Mus musculus Ggt1 (Glutathione hydrolase 1 proenzyme)

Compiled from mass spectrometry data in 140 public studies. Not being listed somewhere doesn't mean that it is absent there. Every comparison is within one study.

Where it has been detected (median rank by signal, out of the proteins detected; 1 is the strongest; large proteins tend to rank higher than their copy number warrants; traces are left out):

* kidney — rank 130 of 4600 (29 studies, middle half 100 to 190)
* renal proximal tubule cells — rank 110 of 2000 (1 study)
* kidney tubules — rank 200 of 6100 (2 studies, 150 to 240)
* urine — rank 92 of 580 (7 studies, 49 to 160)
* cerebral microvessels — rank 220 of 2300 (1 study)
* feces — rank 76 of 140 (1 study)
* pancreas — rank 340 of 2700 (5 studies, 210 to 760)
* glomerulus — rank 430 of 4200 (5 studies, 240 to 1100)
* feces (Mus musculus with microbial community) — rank 93 of 170 (1 study)
* kidney glomerulus — rank 780 of 8800 (1 study)
* kidney (Mus musculus with Mouse kidney parvovirus) — rank 380 of 2100 (1 study)
* feces (microbial community with Mus musculus) — rank 240 of 530 (2 studies, 170 to 320)
* sperm — rank 840 of 4200 (3 studies, 330 to 2100)
* intestine — rank 1000 of 6000 (4 studies, 150 to 1300)
* cecal contents (microbial community with Mus musculus) — rank 610 of 1800 (1 study)
* forebrain — rank 1300 of 7600 (1 study)
* small intestine epithelium — rank 980 of 4200 (2 studies, 810 to 1200)
* jejunum — rank 1100 of 4500 (4 studies, 480 to 1700)
* B16 cells — rank 1200 of 5600 (1 study)
* glomeruli — rank 1700 of 9700 (1 study)
* intestinal villus — rank 600 of 1000 (1 study)
* prostate — rank 1100 of 3100 (2 studies, 1100 to 1200)
* astrocytes — rank 1700 of 6200 (1 study)
* pulmonary artery smooth muscle cells — rank 1100 of 2200 (1 study)
* pancreatic epithelial cells — rank 1900 of 5400 (1 study)
* small intestine — rank 2100 of 6000 (2 studies, 2000 to 2200)
* CD8+ T cells — rank 2400 of 7000 (4 studies, 2100 to 4100)
* pancreatic islets — rank 2200 of 5900 (5 studies, 510 to 5500)
* submandibular gland — rank 1900 of 3600 (1 study)
* blastocyst — rank 2300 of 5200 (2 studies, 1800 to 2800)
* saliva — rank 1500 of 2200 (1 study)
* brain endothelial cells — rank 2400 of 5500 (3 studies, 1800 to 2600)
* sublingual gland — rank 2000 of 3900 (1 study)
* cerebellum — rank 2800 of 6500 (2 studies, 2300 to 3300)
* cortex — rank 3000 of 6700 (1 study)
* ileum — rank 2900 of 6100 (1 study)
* retina — rank 3000 of 6100 (3 studies, 1900 to 3500)
* thalamus — rank 3700 of 8800 (1 study)
* naive CD8+ T cells — rank 2800 of 4700 (2 studies, 2700 to 2800)
* hypothalamus — rank 3400 of 6600 (2 studies, 3000 to 3800)
* hippocampus — rank 3700 of 7300 (5 studies, 2700 to 4900)
* lung neutrophils — rank 2900 of 4200 (1 study)
* striatum — rank 4200 of 8300 (2 studies, 3100 to 5300)
* neural retina — rank 3600 of 6200 (2 studies, 3100 to 4200)
* brain — rank 4600 of 8900 (4 studies, 3500 to 5100)
* lung — rank 4700 of 9100 (3 studies, 2800 to 6600)
* prefrontal cortex — rank 3900 of 6200 (1 study)
* cerebral cortex — rank 4300 of 7200 (3 studies, 3500 to 4700)
* embryonic stem cells — rank 3900 of 5700 (3 studies, 2700 to 4300)

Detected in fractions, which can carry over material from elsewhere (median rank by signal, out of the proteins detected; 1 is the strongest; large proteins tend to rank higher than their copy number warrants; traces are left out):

* kidney, integral membranes — rank 49 of 1700 (1 study)
* kidney, extracted fraction — rank 120 of 2300 (1 study)
* kidney tubular epithelial cells, mitochondria — rank 180 of 1400 (1 study)
* pancreas, soluble fraction — rank 340 of 4000 (1 study)
* kidney, nuclear extract — rank 660 of 7200 (1 study)
* intestine, integral membranes — rank 390 of 1900 (1 study)
* placenta, extracellular vesicles — rank 360 of 1200 (1 study)
* brain microvessels, microvascular fragments — rank 990 of 9100 (1 study)
* bone marrow neutrophils, neutrophil extracellular traps (Mus musculus with SFTS virus) — rank 1100 of 4200 (1 study)

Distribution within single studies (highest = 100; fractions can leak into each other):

* kidney 100, skeletal muscle 59, spleen 53, heart 37, down to cerebellum 29
* kidney 100, brain 7, liver 5
* kidney 100
* blastocyst 100
* kidney 100, liver 8, brain 7
* kidney 100, small intestine 4, lung 1, brain 1, down to stomach 1

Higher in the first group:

* TLR9 ligand added vs none, in wild-type B cells stimulated with anti-IgM and anti-CD40, in splenic CD23+ B cells from mice, purified and stimulated in vitro: 12× (n=4)
* TLR9 ligand added vs none, in Rock1 knockout B cells stimulated with anti-IgM and anti-CD40, in splenic CD23+ B cells from mice, purified and stimulated in vitro: 7.5× (n=4)
* Dot1l knockout vs wild type, in mouse CD8 T cells activated and expanded in culture for 8 days: 1.7× (n=4)
* SGC-0946 vs DMSO, in mouse CD8 T cells activated and expanded in culture for 8 days: 1.6× (n=4)
* differentiated enterocyte-like state (Wnt inhibition with IWP-2) vs crypt-like state (Wnt stimulation with CHIR99021), in mini-gut organoids grown from mouse Lgr5+ intestinal stem cells in Matrigel: quantified only in differentiated (n=3)
* differentiated (Wnt inhibition, IWP-2) vs crypt-like (Wnt stimulation, CHIR99021), in mini-gut organoids grown in Matrigel from mouse Lgr5+ intestinal stem cells: quantified only in Differentiated (n=3)
* 4 weeks vs 1 week of age, in kidney of C57BL/6J mice: 2.3× (n=10)
* hepatocyte-specific Atg7 knockout vs control, in cytoplasmic fraction of livers from 3-month-old C57BL/6 mice: 6.7×
* CpG vs mock, in MutuDC dendritic cell line from mouse: quantified only in CpG (n=3)
* hormone pellet (8 weeks) vs untreated, in prostate tissue of mice: 2.3× (n=7)
* dietary restriction vs ad libitum feeding, in small intestinal crypts of young mice: 1.7× (n=4)
* hypoxia vs normoxia, wild type, in murine T cells: 3.6× (n=4)

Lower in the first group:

* Wnt5a/Wnt5b double knockout vs wild type, both given DSS, in blood neutrophils from adult mice with DSS-induced colitis: 2.8× (n=3)
* CD3/CD28 stimulation for 48 h vs not stimulated, Foxk1 knockout, in CD8+ T cells from wild-type mice: 7.8× (n=4)
* 24 h of epiblast-like cell induction vs untreated, in mouse embryonic stem cells (E14TG2a) differentiated towards epiblast-like cells: 2.3× (n=4)
* 72 h of epiblast-like cell induction vs untreated, in mouse embryonic stem cells (E14TG2a) differentiated towards epiblast-like cells: 3.5× (n=4)
* CHIR99021 only (PD0325901 withdrawn) for 1 day vs 2iL, in mouse E14Tg2a embryonic stem cells: 1.9× (n=3)
* PD0325901 only (CHIR99021 withdrawn) for 1 day vs 2iL, in mouse E14Tg2a embryonic stem cells: 2.2× (n=3)
* PD0325901 only (CHIR99021 withdrawn) for 3 days vs 2iL, in mouse E14Tg2a embryonic stem cells: 3.2× (n=3)
* wild-type Citrobacter rodentium infection vs uninfected, in intestinal epithelial cells isolated from the colon of mice: 1.6× (n=2)
* unilateral ureteral obstruction vs sham operation, in kidney of adult mice: 9.3× (n=5)
* p62 S351A knock-in vs p62 wild type, both with hepatocyte Atg7 knockout, in cytoplasmic fraction of livers from 3-month-old C57BL/6 mice: 7×
* bleomycin-induced fibrosis at day 28 vs healthy day 0, in lung tissue of mice: 2.2× (n=4)
* Ndufs4 knockout vs non-targeting control, in allograft tumors of mouse melanoma cells grown in C57BL/6 mice: 2× (n=4)
* cerulein-induced acute pancreatitis vs sham, in pancreas of mice: 1.5× (n=6)
* imiquimod with vehicle gel vs vehicle gel only, in back skin of adult mice: quantified only in vehicle control (n=6)
* IL-33 (day 19) vs PBS, in urine of mice: 1.8× (n=3)

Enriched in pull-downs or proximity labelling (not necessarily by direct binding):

* lock-HRP conjugate vs unlinked lock and HRP mixture, on pMHC N4 probes, in streptavidin pull-downs of biotin-tagged proteins from OT-1 CD8+ T cells on DNA tension probe surfaces presenting pMHC N4: 3.1× (n=3)
* photocatalyst CAT-S labeling vs no-catalyst control, in streptavidin pull-downs of mitochondrial proximity-labeled proteins from dissociated kidney cells of healthy C57BL/6 mice: 2.1× (n=3)

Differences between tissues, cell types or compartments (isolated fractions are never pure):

* isolated brain endothelial cells vs full brain tissue, in Mus musculus: quantified only in Brain endothelial cells (n=4)
* villi vs crypts, both pair-fed, in Mus musculus: 9.7× higher (n=7)
* kidney vs brain, in Mus musculus: 15× higher (n=2)
* kidney vs brain, in Mus musculus: 13× higher (n=2)
* kidney vs liver, ZT4, in Mus musculus nuclear extract: quantified only in Kidney ZT4 (n=3)
* kidney vs liver, ZT7, in Mus musculus nuclear extract: quantified only in Kidney ZT7 (n=3)
* kidney vs liver, ZT10, in Mus musculus nuclear extract: quantified only in Kidney ZT10 (n=3)
* liver vs kidney, in Mus musculus: 2.6× lower (n=4)
* liver vs brain, in Mus musculus: 1.3× lower (n=2)
* lung vs kidney, in Mus musculus: quantified only in kidney (n=3)
* epithelial cell-enriched fraction vs whole jejunum tissue, in Mus musculus: 2.1× higher (n=9)
* TIS vs parental cell lysate, in Mus musculus T-cell blasts: 15× higher (n=3)